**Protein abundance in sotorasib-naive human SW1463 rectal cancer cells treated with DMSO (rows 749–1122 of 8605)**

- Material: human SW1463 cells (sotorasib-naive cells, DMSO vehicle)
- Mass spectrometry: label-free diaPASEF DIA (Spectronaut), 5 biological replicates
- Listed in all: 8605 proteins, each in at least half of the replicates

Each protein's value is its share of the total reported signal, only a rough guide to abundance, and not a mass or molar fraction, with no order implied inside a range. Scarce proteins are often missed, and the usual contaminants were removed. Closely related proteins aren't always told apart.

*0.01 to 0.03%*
- A0A1W2PNV4 Actin-related protein 2/3 complex subunit 1A
- A0A590UK80 RRM domain-containing protein
- A0A8I5KWQ7 FERM domain-containing protein
- AACS
- ABRACL
- ACAA2
- ACACA
- ACAD9
- ACIN1
- ACP1
- ACSL3
- ACSL5
- ACSS2
- ACTA2
- ACTR2
- ADD3
- ADH5
- ADRM1
- ADSS2
- AHSA1
- AIMP2
- AKR7A2
- AKR7A3
- ALDH7A1
- ALG5
- ALYREF
- AMACR
- ANXA3
- ANXA6
- ANXA7
- AP3B1
- ARAP1
- ARL1
- ARL6IP5
- ARPC2
- ARPC3
- ASL
- ASPH
- ATAD3A
- ATP5ME
- ATP5MF-PTCD1
- ATP5MK
- ATP5PD
- BAG6
- BANF1
- BCLAF1
- BDH1
- BOP1
- BPNT1
- CAPZA1
- CBR3
- CBX3
- CCAR2
- CD46
- CD47
- CDC37
- CDC5L
- CEBPZOS
- CHDH
- CHMP4B
- CLDN3
- CLTA
- CNBP
- CNOT1
- COASY
- COPE
- COPS3
- CORO1C
- CORO7
- COTL1
- COX6C
- COX7A2
- COX7C
- CPD
- CPOX
- CPSF6
- CRYL1
- CSDE1
- CSNK2A1
- CTTN
- CUL1
- CYB5A
- CYCS
- CYFIP1
- CYRIB
- CYSTM1
- DCDC2
- DCXR
- DDT
- DDX17
- DDX27
- DDX42
- DDX46
- DHCR24
- DKC1
- DLST
- DNAJA2
- DNM1L
- DNM2
- DNPH1
- DPYSL2
- ECI1
- EFHD2
- EIF1AX
- EIF2S2
- EIF3D
- EIF3H
- EIF3L
- EIF4A2
- EIF4E
- EIF4H
- EIF5
- EIF5B
- ELAVL1
- EPB41L2
- EPHB2
- EPHX2
- ERAP1
- ERO1A
- EWSR1
- FAM162A
- FDPS
- FERMT1
- FIS1
- FKBP4
- G3BP1
- G6PD
- GALE
- GALK1
- GARS1
- GCLC
- GET3
- GFUS
- GLO1
- GLOD4
- GMPR2
- GNA11
- GNG12
- GNPNAT1
- GPA33
- GPD2
- GSN
- GSPT1
- GSTK1
- GTF2I
- H0YHG0 DnaJ homolog subfamily C member 14
- H3BNC9 40S ribosomal protein S17
- HADH
- HARS1
- HDLBP
- HEXB
- HIBCH
- HLA-C
- HMGA1
- HPDL
- HPRT1
- HSPA6
- HUWE1
- IDH3A
- IGF2BP2
- IPO7
- IQGAP1
- IQGAP2
- ITGA6
- ITGB4
- KRAS
- KTN1
- LARP1
- LARP7
- LGALS3BP
- LLGL2
- LMAN1
- LMO7
- LSM3
- LSS
- LYSMD3
- MACROH2A2
- MANBA
- MARCKSL1
- MCCC1
- MCM4
- MCM6
- MCTS1
- MFN2
- MIPEP
- MISP
- MOGS
- MRPL14
- MRPL38
- MRPS23
- MRPS28
- MT-ATP6
- MTAP
- MTREX
- MUC13
- MYBBP1A
- MYL12B/MYL12A
- NAP1L1
- NAPRT
- NARS2
- NAT10
- NAXE
- NCBP1
- NDUFA13
- NDUFA9
- NDUFS1
- NDUFS3
- NHERF1
- NOMO2
- NOP56
- NPM3
- NSUN2
- NUP107
- OSBP
- OXSR1
- PAFAH1B2
- PAFAH1B3
- PCCA
- PCYOX1
- PCYT1A
- PDCD6
- PDE12
- PDIA5
- PEPD
- PFKFB2
- PFKM
- PFKP
- PGAM5
- PGM1
- PGM3
- PGRMC1
- PHF5A
- PKP2
- PLP2
- PMPCA
- PMPCB
- POF1B
- PPCS
- PPP1R7
- PPP2CB
- PPP2R2A
- PRKAR2A
- PRMT1
- PRPF6
- PRPSAP2
- PRRC1
- PSMB7
- PSMC5
- PSMC6
- PSMD11
- PSMD13
- PSMD2
- PSMD3
- PSMD4
- PSMD6
- PSPC1
- PTPA
- PTPN11
- PUS1
- PYCR1
- PYGB
- PYGM
- RAB14
- RAB1B
- RAB25
- RAD23B
- RAD50
- RANBP1
- RAP1B
- RBBP7
- RBM12
- RBM39
- RCN1
- RDH11
- RPL14
- RPL18A
- RPL29
- RPL32
- RPL36
- RPL37A
- RPRD1B
- RPS10
- RPS27L
- RPS28
- RPS29
- RRP1
- RRP12
- RRP9
- RSL1D1
- RTN3
- SAMM50
- SAP18
- SARS2
- SART3
- SBDS
- SCIN
- SEC22B
- SEC23B
- SEC24C
- SEC31A
- SEC61A1
- SELENBP1
- SEPTIN7
- SEPTIN9
- SERBP1
- SERPINB5
- SERPINH1
- SF3B2
- SHMT1
- SLC25A24
- SLC67A1
- SMU1
- SNRNP70
- SOD2
- SP100
- SPCS2
- SPR
- SPRYD4
- SRI
- SRM
- SRP14
- SRRT
- SRSF9
- SSRP1
- STAU1
- STK24
- STOML2
- SUGT1
- SUMO3
- SURF4
- SYNGR2
- TAF15
- TARDBP
- TBRG4
- TCEA1
- TCERG1
- TEX264
- TIMM44
- TIMM50
- TKFC
- TLN1
- TM9SF4
- TMED10
- TMEM109
- TMEM167A
- TMEM43
- TNPO1
- TOMM22
- TOMM34
- TOMM40
- TPD52
- TPD52L2
- TRAM1
- TRIM25
- TRMT112
- TSPAN3
- TUT4
- TXNDC12
- TXNDC17
- TXNL1
- U2SURP
- UBE2K
- UBE2M
- UFL1
- UGT1A6
- UMPS
- USO1
- USP10
- USP7
- VPS29
- VWA8
- WARS1
- WDR43
- ZMPSTE24